== Rattus norvegicus Shmt2 Serine hydroxymethyltransferase ==

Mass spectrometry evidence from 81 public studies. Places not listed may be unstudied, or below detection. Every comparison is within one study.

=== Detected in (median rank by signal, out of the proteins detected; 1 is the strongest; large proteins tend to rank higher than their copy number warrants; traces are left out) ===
- RCS cells  rank 69 of 3400 (1 study)
- INS-1 cells  rank 170 of 5000 (1 study)
- heart primordium  rank 210 of 7200 (1 study)
- kidney  rank 250 of 6200 (4 studies, 230 to 610)
- oligodendrocyte precursor cells  rank 190 of 3400 (1 study)
- R28 cells  rank 210 of 4200 (1 study)
- primitive heart tube  rank 290 of 7100 (1 study)
- liver  rank 240 of 3500 (9 studies, middle half 220 to 290)
- kidney tubules  rank 330 of 5900 (1 study)
- astrocytes  rank 270 of 3700 (1 study)
- cardiac fibroblasts  rank 240 of 2800 (1 study)
- cardiomyocytes  rank 310 of 4000 (3 studies, 240 to 760)
- glomerulus  rank 390 of 6200 (1 study)
- Sertoli cells  rank 350 of 4400 (1 study)
- bone marrow mesenchymal stromal cells  rank 460 of 7300 (1 study)
- INS-1E cells  rank 440 of 6300 (2 studies, 200 to 680)
- cardiomyocyte-neuron co-culture  rank 280 of 2500 (1 study)
- primary hepatocytes  rank 260 of 2200 (1 study)
- NR8383 cells  rank 450 of 6000 (1 study)
- atrial cardiomyocytes  rank 390 of 4400 (1 study)
- thymus  rank 370 of 3800 (1 study)
- C6 cells  rank 180 of 770 (1 study)
- right atrium  rank 500 of 5700 (1 study)
- left atrium  rank 610 of 5600 (1 study)
- cultured neuronal cells  rank 750 of 6300 (1 study)
- left ventricle  rank 700 of 5400 (1 study)
- cortical neurons  rank 570 of 3300 (2 studies, 330 to 820)
- right ventricle  rank 760 of 5300 (1 study)
- ovary  rank 570 of 2400 (1 study)
- liver microtissues  rank 370 of 880 (1 study)
- cerebellar white matter  rank 880 of 4900 (1 study)
- cerebellum molecular layer  rank 1000 of 5100 (1 study)
- skeletal muscle  rank 880 of 3400 (1 study)
- testis  rank 1000 of 4400 (2 studies, 950 to 1100)
- heart  rank 1000 of 4300 (8 studies, middle half 890 to 1100)
- spermatocytes  rank 1000 of 4300 (1 study)
- heart left ventricle  rank 910 of 3300 (4 studies, 760 to 1100)
- nucleus accumbens  rank 1200 of 5900 (2 studies)
- skin  rank 450 of 780 (1 study)
- PC12 cells  rank 1100 of 3700 (2 studies, 870 to 1300)
- neurointermediate lobe of pituitary  rank 1700 of 7400 (2 studies, 1400 to 1900)
- lung  rank 1700 of 7600 (2 studies, 1200 to 2300)
- frontal cortex  rank 1600 of 5800 (2 studies, 1500 to 1600)
- spermatids  rank 1500 of 4200 (1 study)
- prostate  rank 1500 of 3900 (1 study)
- medial prefrontal cortex  rank 1600 of 4500 (1 study)
- spinal cord  rank 2300 of 6700 (2 studies, 2300 to 2400)
- hippocampus  rank 2000 of 4400 (9 studies, middle half 1300 to 2100)
- trigeminal ganglion  rank 2100 of 4800 (1 study)
- submandibular gland  rank 2100 of 4700 (1 study)
- medial amygdala  rank 2100 of 4500 (1 study)
- brain  rank 2100 of 3900 (3 studies, 830 to 2600)
- neocortex  rank 2300 of 3300 (1 study)

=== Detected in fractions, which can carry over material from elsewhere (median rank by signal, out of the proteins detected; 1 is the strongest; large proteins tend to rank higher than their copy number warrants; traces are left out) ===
- INS-1E cells, membranes  rank 340 of 9300 (1 study)
- L6 myoblasts, membranes  rank 480 of 6200 (1 study)
- kidney, mitochondria  rank 210 of 810 (1 study)
- cardiomyocytes, membranes and myofilaments  rank 350 of 1500 (1 study)
- frontal cortex, synaptosomes  rank 1000 of 6700 (1 study)
- right ventricle, mitochondria  rank 660 of 2500 (1 study)
- INS-1E cells, nucleus  rank 1700 of 9300 (1 study)
- INS-1E cells, cytoplasm  rank 1700 of 6800 (1 study)
- liver, microsomes  rank 1500 of 5400 (1 study)

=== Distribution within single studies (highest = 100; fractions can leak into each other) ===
- kidney 100, skeletal muscle 15, testis 12, lung 10
- liver 100, kidney 89, brain 25, testis 21
- fractions of INS-1E cells: membranes 100, whole 46, nucleus 17, cytoplasm 17

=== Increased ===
- angiotumoroids of primary rat breast tumor cells co-cultured with adipose-derived microvascular fragments in low-attachment culture vs spheroids of primary rat breast tumor cells grown in low-attachment culture; angiotumoroid (tumor cells plus microvascular fragments) vs tumor cell spheroid: 1.6x (n=4)

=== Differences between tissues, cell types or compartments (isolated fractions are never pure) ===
- Rattus norvegicus; brain vs liver: 3.8x lower (n=3)
- Rattus norvegicus; C6 glioma cells vs astrocytes: 5.3x higher (n=11)
- femoral bone tissue of rats; defect callus with scaffold vs contralateral bone, diabetic rats, 21 days: 1.4x lower (n=4)
- Rattus norvegicus INS-1E cells; cytoplasm vs total lysate: 3.5x lower (n=3)
- Rattus norvegicus INS-1E cells; membrane fraction vs total lysate: 1.8x higher (n=3)
- Rattus norvegicus INS-1E cells; nucleus vs total lysate: 2.6x lower (n=3)
- Rattus norvegicus; lung vs kidney: 10x lower (n=4)
- Rattus norvegicus; leg muscle vs kidney: 6.1x lower (n=4)
- Rattus norvegicus; testis vs kidney: 8.2x lower (n=4)
- Rattus norvegicus; testis vs liver: 4.6x lower (n=3)